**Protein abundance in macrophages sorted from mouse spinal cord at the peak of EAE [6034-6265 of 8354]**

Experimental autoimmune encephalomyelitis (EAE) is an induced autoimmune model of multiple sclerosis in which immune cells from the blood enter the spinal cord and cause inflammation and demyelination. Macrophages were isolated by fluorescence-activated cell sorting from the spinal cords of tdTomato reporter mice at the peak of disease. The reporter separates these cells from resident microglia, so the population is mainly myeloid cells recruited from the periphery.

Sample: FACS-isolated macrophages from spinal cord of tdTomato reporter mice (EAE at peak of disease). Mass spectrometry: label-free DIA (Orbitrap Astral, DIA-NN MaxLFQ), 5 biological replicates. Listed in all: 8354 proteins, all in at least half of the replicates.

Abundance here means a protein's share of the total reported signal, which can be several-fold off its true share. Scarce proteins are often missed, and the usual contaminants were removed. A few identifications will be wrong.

- Tvp23b, Golgi apparatus membrane protein TVP23 homolog B [Q9D8T4]; 2.5 ppm
- Wwox, WW domain-containing oxidoreductase [Q91WL8]; 2.5 ppm
- Rfx5, DNA-binding protein Rfx5 [Q9JL61]; 2.5 ppm
- Galnt12, Polypeptide N-acetylgalactosaminyltransferase 12 [Q8BGT9]; 2.5 ppm
- Bfar, Bifunctional apoptosis regulator [Q8R079]; 2.5 ppm
- Elf1, ETS-related transcription factor Elf-1 [Q60775]; 2.5 ppm
- Hdhd3, Haloacid dehalogenase-like hydrolase domain-containing protein 3 [Q9CYW4]; 2.5 ppm
- Taf5l, TAF5-like RNA polymerase II p300/CBP-associated factor-associated factor 65 kDa subunit 5L [Q91WQ5]; 2.5 ppm
- Inpp5a, Inositol polyphosphate-5-phosphatase A [Q7TNC9]; 2.5 ppm
- Syne1, Nesprin-1 [Q6ZWR6]; 2.5 ppm
- Wdr89, WD repeat-containing protein 89 [Q9D0R9]; 2.5 ppm
- Lrrfip2, Leucine-rich repeat flightless-interacting protein 2 [Q91WK0]; 2.5 ppm
- Agap1, Arf-GAP with GTPase, ANK repeat and PH domain-containing protein 1 [Q8BXK8]; 2.5 ppm
- Chaf1a, Chromatin assembly factor 1 subunit A [Q9QWF0]; 2.5 ppm
- Mrpl40, Large ribosomal subunit protein mL40 [Q9Z2Q5]; 2.5 ppm
- Poc5, Centrosomal protein POC5 [Q9DBS8]; 2.4 ppm
- Mrpl15, Large ribosomal subunit protein uL15m [Q9CPR5]; 2.4 ppm
- Pias4, E3 SUMO-protein ligase PIAS4 [Q9JM05]; 2.4 ppm
- Pptc7, Protein phosphatase PTC7 homolog [Q6NVE9]; 2.4 ppm
- Mars2, Methionine--tRNA ligase, mitochondrial [Q499X9]; 2.4 ppm
- Klhl22, Kelch-like protein 22 [Q99JN2]; 2.4 ppm
- Deptor, DEP domain-containing mTOR-interacting protein [Q570Y9]; 2.4 ppm
- Calhm2, Calcium homeostasis modulator protein 2 [Q8VEC4]; 2.4 ppm
- Cbll1, E3 ubiquitin-protein ligase Hakai [Q9JIY2]; 2.4 ppm
- Suox, Sulfite oxidase, mitochondrial [Q8R086]; 2.4 ppm
- Foxp1, Forkhead box protein P1 [P58462]; 2.4 ppm
- Spidr, DNA repair-scaffolding protein [Q8BGX7]; 2.4 ppm
- Cenpu, Centromere protein U [Q8C4M7]; 2.4 ppm
- Ndor1, NADPH-dependent diflavin oxidoreductase 1 [A2AI05]; 2.4 ppm
- Olfml3, Olfactomedin-like protein 3 [Q8BK62]; 2.4 ppm
- Spag7, Sperm-associated antigen 7 [Q7TNE3]; 2.4 ppm
- Cuedc2, CUE domain-containing protein 2 [Q9CXX9]; 2.4 ppm, found in 4 of 5
- Tlr4, Toll-like receptor 4 [Q9QUK6]; 2.4 ppm
- Camkk1, Calcium/calmodulin-dependent protein kinase kinase 1 [Q8VBY2]; 2.4 ppm
- Supt20h, Transcription factor SPT20 homolog [Q7TT00]; 2.4 ppm
- Ecsit, Evolutionarily conserved signaling intermediate in Toll pathway, mitochondrial [Q9QZH6]; 2.4 ppm
- Atrnl1, Attractin-like protein 1 [Q6A051]; 2.4 ppm
- Nectin2, Nectin-2 [P32507]; 2.4 ppm
- Nod1, Nucleotide-binding oligomerization domain-containing protein 1 [Q8BHB0]; 2.4 ppm
- Edil3, EGF-like repeat and discoidin I-like domain-containing protein 3 [O35474]; 2.4 ppm
- P2ry6, P2Y purinoceptor 6 [Q9ERK9]; 2.4 ppm
- Pcgf5, Polycomb group RING finger protein 5 [Q3UK78]; 2.4 ppm
- Mbd1, Methyl-CpG-binding domain protein 1 [Q9Z2E2]; 2.4 ppm
- Plekha3, Pleckstrin homology domain-containing family A member 3 [Q9ERS4]; 2.4 ppm, found in 4 of 5
- Cop1, E3 ubiquitin-protein ligase COP1 [Q9R1A8]; 2.4 ppm
- Zmynd11, Zinc finger MYND domain-containing protein 11 [Q8R5C8]; 2.4 ppm
- Armcx3, Armadillo repeat-containing X-linked protein 3 [Q8BHS6]; 2.4 ppm
- Efcab14, EF-hand calcium-binding domain-containing protein 14 [Q8BGQ6]; 2.4 ppm, found in 4 of 5
- Aspa, Aspartoacylase [Q8R3P0]; 2.4 ppm, found in 4 of 5
- Myo1d, Unconventional myosin-Id [Q5SYD0]; 2.4 ppm
- Hscb, Iron-sulfur cluster co-chaperone protein HscB [Q8K3A0]; 2.4 ppm
- Dpysl5, Dihydropyrimidinase-related protein 5 [Q9EQF6]; 2.4 ppm
- Slc2a3, Solute carrier family 2, facilitated glucose transporter member 3 [P32037]; 2.4 ppm
- Polr2j, DNA-directed RNA polymerase II subunit RPB11 [O08740]; 2.4 ppm
- Pi4k2b, Phosphatidylinositol 4-kinase type 2-beta [Q8CBQ5]; 2.4 ppm
- Itih3, Inter-alpha-trypsin inhibitor heavy chain H3 [Q61704]; 2.4 ppm, found in 3 of 5
- Itpkc, Inositol-trisphosphate 3-kinase C [Q7TS72]; 2.4 ppm
- Tnks1bp1, 182 kDa tankyrase-1-binding protein [P58871]; 2.4 ppm
- B3glct, Beta-1,3-glucosyltransferase [Q8BHT6]; 2.4 ppm
- Atpaf2, ATP synthase mitochondrial F1 complex assembly factor 2 [Q91YY4]; 2.4 ppm
- Ostm1, Osteopetrosis-associated transmembrane protein 1 [Q8BGT0]; 2.4 ppm, found in 3 of 5
- Pacsin1, Protein kinase C and casein kinase substrate in neurons protein 1 [Q61644]; 2.4 ppm
- Csnk1g3, Casein kinase I isoform gamma-3 [Q8C4X2]; 2.3 ppm
- Cstf2, Cleavage stimulation factor subunit 2 [Q8BIQ5]; 2.3 ppm
- Hapln1, Hyaluronan and proteoglycan link protein 1 [Q9QUP5]; 2.3 ppm
- B3galt6, Beta-1,3-galactosyltransferase 6 [Q91Z92]; 2.3 ppm
- Gpn1, GPN-loop GTPase 1 [Q8VCE2]; 2.3 ppm
- Cgnl1, Cingulin-like protein 1 [Q6AW69]; 2.3 ppm, found in 4 of 5
- Kat6a, Histone acetyltransferase KAT6A [Q8BZ21]; 2.3 ppm
- Ptgds, Prostaglandin-H2 D-isomerase [O09114]; 2.3 ppm
- Irak1, Interleukin-1 receptor-associated kinase 1 [Q62406]; 2.3 ppm
- Q9CRW3, UPF0538 protein C2orf76 homolog; 2.3 ppm
- Gsta4, Glutathione S-transferase A4 [P24472]; 2.3 ppm
- Aasdh, Beta-alanine-activating enzyme [Q80WC9]; 2.3 ppm
- Atp2a1, Sarcoplasmic/endoplasmic reticulum calcium ATPase 1 [Q8R429]; 2.3 ppm, found in 4 of 5
- Dnajc24, DnaJ homolog subfamily C member 24 [Q91ZF0]; 2.3 ppm
- Tex2, Testis-expressed protein 2 [Q6ZPJ0]; 2.3 ppm
- Nol8, Nucleolar protein 8 [Q3UHX0]; 2.3 ppm
- Peak1, Inactive tyrosine-protein kinase PEAK1 [Q69Z38]; 2.3 ppm
- Slc11a2, Natural resistance-associated macrophage protein 2 [P49282]; 2.3 ppm, found in 4 of 5
- Get1, Guided entry of tail-anchored proteins factor 1 [Q8K0D7]; 2.3 ppm
- Pbk, Lymphokine-activated killer T-cell-originated protein kinase [Q9JJ78]; 2.3 ppm
- Cytip, Cytohesin-interacting protein [Q91VY6]; 2.3 ppm
- Mppe1, Metallophosphoesterase 1 [Q80XL7]; 2.3 ppm
- Fam120b, Constitutive coactivator of peroxisome proliferator-activated receptor gamma [Q6RI63]; 2.3 ppm
- Lgi3, Leucine-rich repeat LGI family member 3 [Q8K406]; 2.3 ppm
- Sec14l2, SEC14-like protein 2 [Q99J08]; 2.3 ppm
- Rreb1, Ras-responsive element-binding protein 1 [Q3UH06]; 2.3 ppm
- Rnf170, E3 ubiquitin-protein ligase RNF170 [Q8CBG9]; 2.3 ppm
- Kcna1, Potassium voltage-gated channel subfamily A member 1 [P16388]; 2.3 ppm
- Ubtd1, Ubiquitin domain-containing protein 1 [Q91WB7]; 2.3 ppm
- Pop7, Ribonuclease P protein subunit p20 [Q9DCH2]; 2.3 ppm, found in 4 of 5
- Katna1, Katanin p60 ATPase-containing subunit A1 [Q9WV86]; 2.3 ppm
- Lilrb4a, Leukocyte immunoglobulin-like receptor subfamily B member 4A [Q64281]; 2.3 ppm
- Pask, PAS domain-containing serine/threonine-protein kinase [Q8CEE6]; 2.3 ppm
- Rgp1, RAB6A-GEF complex partner protein 2 [Q8BHT7]; 2.3 ppm
- Strbp, Spermatid perinuclear RNA-binding protein [Q91WM1]; 2.3 ppm
- G6pc3, Glucose-6-phosphatase 3 [Q6NSQ9]; 2.3 ppm
- Itgb1bp1, Integrin beta-1-binding protein 1 [O35671]; 2.3 ppm
- Stard8, StAR-related lipid transfer protein 8 [Q8K031]; 2.2 ppm
- St6galnac4, Alpha-N-acetyl-neuraminyl-2,3-beta-galactosyl-1,3-N-acetyl-galactosaminide alpha-2,6-sialyltransferase [Q9R2B6]; 2.2 ppm
- Resf1, Retroelement silencing factor 1 [Q5DTW7]; 2.2 ppm
- Ift22, Intraflagellar transport protein 22 homolog [Q9DAI2]; 2.2 ppm
- Pus3, tRNA pseudouridine(38/39) synthase [Q9JI38]; 2.2 ppm
- Ndufaf5, Arginine-hydroxylase NDUFAF5, mitochondrial [A2APY7]; 2.2 ppm
- Borcs7, BLOC-1-related complex subunit 7 [Q9CRC6]; 2.2 ppm, found in 4 of 5
- Samd4b, Protein Smaug homolog 2 [Q80XS6]; 2.2 ppm
- Rgs18, Regulator of G-protein signaling 18 [Q99PG4]; 2.2 ppm
- Cdc42ep4, Cdc42 effector protein 4 [Q9JM96]; 2.2 ppm
- Jam3, Junctional adhesion molecule C [Q9D8B7]; 2.2 ppm
- Ints6l, Integrator complex subunit 6-like [Q8BND4]; 2.2 ppm
- Ppp2r5b, Serine/threonine-protein phosphatase 2A 56 kDa regulatory subunit beta isoform [Q6PD28]; 2.2 ppm
- Ctso, Cathepsin O [Q8BM88]; 2.2 ppm
- Pcmtd1, Protein-L-isoaspartate O-methyltransferase domain-containing protein 1 [P59913]; 2.2 ppm
- Vcpkmt, Protein N-lysine methyltransferase METTL21D [Q8C436]; 2.2 ppm
- Atp4a, Potassium-transporting ATPase alpha chain 1 [Q64436]; 2.2 ppm
- Trpc4ap, Short transient receptor potential channel 4-associated protein [Q9JLV2]; 2.2 ppm
- Rsad2, S-adenosylmethionine-dependent nucleotide dehydratase RSAD2 [Q8CBB9]; 2.2 ppm
- Fermt2, Fermitin family homolog 2 [Q8CIB5]; 2.2 ppm
- Cdk5rap2, CDK5 regulatory subunit-associated protein 2 [Q8K389]; 2.2 ppm
- Fnip1, Folliculin-interacting protein 1 [Q68FD7]; 2.2 ppm
- Det1, DET1 homolog [Q9D0A0]; 2.2 ppm
- Fam234b, Protein FAM234B [Q8BYI8]; 2.2 ppm
- Nat9, Alpha/beta-tubulin-N-acetyltransferase 9 [Q3UG98]; 2.2 ppm
- Cip2a, Protein CIP2A [Q8BWY9]; 2.2 ppm
- Rbsn, Rabenosyn-5 [Q80Y56]; 2.2 ppm
- Pip4p2, Type 2 phosphatidylinositol 4,5-bisphosphate 4-phosphatase [Q9CZX7]; 2.2 ppm
- Yipf1, Protein YIPF1 [Q91VU1]; 2.2 ppm
- Mtfr1l, Mitochondrial fission regulator 1-like [Q9CWE0]; 2.2 ppm
- Dmd, Dystrophin [P11531]; 2.2 ppm
- Elp5, Elongator complex protein 5 [Q99L85]; 2.2 ppm
- Wwc2, Protein WWC2 [Q6NXJ0]; 2.2 ppm
- Hyal1, Hyaluronidase-1 [Q91ZJ9]; 2.2 ppm
- Chd9, Chromodomain-helicase-DNA-binding protein 9 [Q8BYH8]; 2.2 ppm
- Clcn3, H(+)/Cl(-) exchange transporter 3 [P51791]; 2.2 ppm
- Rnf41, E3 ubiquitin-protein ligase NRDP1 [Q8BH75]; 2.2 ppm, found in 4 of 5
- Trim35, E3 ubiquitin-protein ligase TRIM35 [Q8C006]; 2.2 ppm
- Gtf2h3, General transcription factor IIH subunit 3 [Q8VD76]; 2.2 ppm
- Cntrob, Centrobin [Q8CB62]; 2.2 ppm
- Ino80b, INO80 complex subunit B [Q99PT3]; 2.2 ppm, found in 3 of 5
- Foxp4, Forkhead box protein P4 [Q9DBY0]; 2.2 ppm
- Slc27a3, Long-chain fatty acid transport protein 3 [O88561]; 2.2 ppm
- Tsc22d2, TSC22 domain family protein 2 [E9Q7M2]; 2.2 ppm
- Abcb9, ABC-type oligopeptide transporter ABCB9 [Q9JJ59]; 2.2 ppm, found in 4 of 5
- Micos10, MICOS complex subunit Mic10 [Q7TNS2]; 2.2 ppm, found in 3 of 5
- Bhlhe40, Class E basic helix-loop-helix protein 40 [O35185]; 2.2 ppm
- Kdm2b, Lysine-specific demethylase 2B [Q6P1G2]; 2.2 ppm
- Ndufab1, Acyl carrier protein, mitochondrial [Q9CR21]; 2.2 ppm, found in 4 of 5
- Cd72, B-cell differentiation antigen CD72 [P21855]; 2.2 ppm
- Mfsd12, Major facilitator superfamily domain-containing protein 12 [Q3U481]; 2.2 ppm
- Tmem126b, Complex I assembly factor TMEM126B, mitochondrial [Q9D1R1]; 2.2 ppm
- Nudt18, 8-oxo-dGDP phosphatase NUDT18 [Q3U2V3]; 2.2 ppm
- Q3U7U4, Transmembrane protein C1orf162 homolog; 2.2 ppm
- Idnk, Probable gluconokinase [Q8R0J8]; 2.2 ppm
- Dgke, Diacylglycerol kinase epsilon [Q9R1C6]; 2.2 ppm
- Gigyf1, GRB10-interacting GYF protein 1 [Q99MR1]; 2.2 ppm
- Brms1l, Breast cancer metastasis-suppressor 1-like protein [Q3U1T3]; 2.2 ppm
- Dcaf5, DDB1- and CUL4-associated factor 5 [Q80T85]; 2.2 ppm
- Gnl3l, Guanine nucleotide-binding protein-like 3-like protein [Q6PGG6]; 2.1 ppm
- Pdcd7, Programmed cell death protein 7 [Q9WTY1]; 2.1 ppm, found in 3 of 5
- Znf48, Zinc finger protein 48 [Q3US17]; 2.1 ppm
- Malsu1, Mitochondrial assembly of ribosomal large subunit protein 1 [Q9CWV0]; 2.1 ppm
- Cnrip1, CB1 cannabinoid receptor-interacting protein 1 [Q5M8N0]; 2.1 ppm
- Morf4l2, Mortality factor 4-like protein 2 [Q9R0Q4]; 2.1 ppm
- Ces1c, Carboxylesterase 1C [P23953]; 2.1 ppm
- Cfp, Properdin [P11680]; 2.1 ppm
- Sp1, Transcription factor Sp1 [O89090]; 2.1 ppm
- Ttc33, Tetratricopeptide repeat protein 33 [Q9D6K7]; 2.1 ppm, found in 4 of 5
- Cldnd1, Claudin domain-containing protein 1 [Q9CQX5]; 2.1 ppm
- Coil, Coilin [Q5SU73]; 2.1 ppm
- Tmem143, Transmembrane protein 143 [Q8VD26]; 2.1 ppm
- Als2, Alsin [Q920R0]; 2.1 ppm
- Fcgrt, IgG receptor FcRn large subunit p51 [Q61559]; 2.1 ppm
- Mrpl55, Large ribosomal subunit protein mL55 [Q9CZ83]; 2.1 ppm
- Hpse, Heparanase [Q6YGZ1]; 2.1 ppm
- Rbm43, RNA-binding protein 43 [Q99J64]; 2.1 ppm
- Lamc1, Laminin subunit gamma-1 [P02468]; 2.1 ppm
- Znf830, Zinc finger protein 830 [Q8R1N0]; 2.1 ppm
- Slc35b4, Nucleotide sugar transporter SLC35B4 [Q8CIA5]; 2.1 ppm
- Sema4c, Semaphorin-4C [Q64151]; 2.1 ppm
- Vdr, Vitamin D3 receptor [P48281]; 2.1 ppm
- Capn15, Calpain-15 [Q9JLG8]; 2.1 ppm
- Tmem50a, Transmembrane protein 50A [Q9CXL1]; 2.1 ppm
- Phf23, PHD finger protein 23 [Q8BSN5]; 2.1 ppm
- Kdm4c, Lysine-specific demethylase 4C [Q8VCD7]; 2.1 ppm
- Kmt2e, Inactive histone-lysine N-methyltransferase 2E [Q3UG20]; 2.1 ppm
- Hspa12a, Heat shock 70 kDa protein 12A [Q8K0U4]; 2.1 ppm
- Zfyve16, Zinc finger FYVE domain-containing protein 16 [Q80U44]; 2.1 ppm
- Znf706, Zinc finger protein 706 [Q9D115]; 2.1 ppm
- Sbf2, Myotubularin-related protein 13 [E9PXF8]; 2.1 ppm
- Cxxc1, CXXC-type zinc finger protein 1 [Q9CWW7]; 2.1 ppm
- Parp8, Protein mono-ADP-ribosyltransferase PARP8 [Q3UD82]; 2.1 ppm
- Rcan3, Calcipressin-3 [Q9JKK0]; 2.1 ppm
- Ankrd13c, Ankyrin repeat domain-containing protein 13C [Q3UX43]; 2.1 ppm
- Selenoi, Ethanolaminephosphotransferase 1 [Q80TA1]; 2.1 ppm
- Zbtb7b, Zinc finger and BTB domain-containing protein 7B [Q64321]; 2.1 ppm, found in 4 of 5
- E2f4, Transcription factor E2F4 [Q8R0K9]; 2.1 ppm
- Ttf1, Transcription termination factor 1 [Q62187]; 2.1 ppm
- Zc3h12a, Endoribonuclease ZC3H12A [Q5D1E7]; 2 ppm
- Slc25a15, Mitochondrial ornithine transporter 1 [Q9WVD5]; 2 ppm
- Alyref2, Aly/REF export factor 2 [Q9JJW6]; 2 ppm, found in 3 of 5
- Nus1, Dehydrodolichyl diphosphate synthase complex subunit Nus1 [Q99LJ8]; 2 ppm
- Ssh2, Protein phosphatase Slingshot homolog 2 [Q5SW75]; 2 ppm
- Btbd1, BTB/POZ domain-containing protein 1 [P58544]; 2 ppm
- Cpeb2, Cytoplasmic polyadenylation element-binding protein 2 [Q812E0]; 2 ppm, found in 3 of 5
- Adam15, Disintegrin and metalloproteinase domain-containing protein 15 [O88839]; 2 ppm
- Lpp, Lipoma-preferred partner homolog [Q8BFW7]; 2 ppm
- Znf608, Zinc finger protein 608 [Q56A10]; 2 ppm, found in 4 of 5
- Ttc39c, Tetratricopeptide repeat protein 39C [Q8VE09]; 2 ppm
- Gpn3, GPN-loop GTPase 3 [Q9D3W4]; 2 ppm, found in 4 of 5
- Dock9, Dedicator of cytokinesis protein 9 [Q8BIK4]; 2 ppm
- Mitf, Microphthalmia-associated transcription factor [Q08874]; 2 ppm
- Zrsr2, U2 small nuclear ribonucleoprotein auxiliary factor 35 kDa subunit-related protein 2 [Q62377]; 2 ppm
- Aktip, AKT-interacting protein [Q64362]; 2 ppm
- Dnajc21, DnaJ homolog subfamily C member 21 [E9Q8D0]; 2 ppm
- St7, Suppressor of tumorigenicity 7 protein [Q99M96]; 2 ppm
- Bloc1s5, Biogenesis of lysosome-related organelles complex 1 subunit 5 [Q8R015]; 2 ppm, found in 4 of 5
- Grk3, G protein-coupled receptor kinase 3 [Q3UYH7]; 2 ppm
- Lztr1, Leucine-zipper-like transcriptional regulator 1 [Q9CQ33]; 2 ppm
- Arhgap10, Rho GTPase-activating protein 10 [Q6Y5D8]; 2 ppm
- Epc2, Enhancer of polycomb homolog 2 [Q8C0I4]; 2 ppm
- Custos, Protein CUSTOS [Q3UY34]; 2 ppm
- Cox7c, Cytochrome c oxidase subunit 7C, mitochondrial [P17665]; 2 ppm, found in 3 of 5
- Pdk2, [Pyruvate dehydrogenase (acetyl-transferring)] kinase isozyme 2, mitochondrial [Q9JK42]; 2 ppm
- Churc1, Protein Churchill [Q6DG52]; 2 ppm
- Tfb1m, Dimethyladenosine transferase 1, mitochondrial [Q8JZM0]; 2 ppm
- Cox16, Cytochrome c oxidase assembly protein COX16 homolog, mitochondrial [Q9CR63]; 2 ppm
- Borcs5, BLOC-1-related complex subunit 5 [Q9D920]; 2 ppm
- Itih2, Inter-alpha-trypsin inhibitor heavy chain H2 [Q61703]; 2 ppm, found in 4 of 5
- Rcbtb1, RCC1 and BTB domain-containing protein 1 [Q6NXM2]; 2 ppm
- Zdhhc5, Palmitoyltransferase ZDHHC5 [Q8VDZ4]; 2 ppm
- Focad, Focadhesin [A2AKG8]; 2 ppm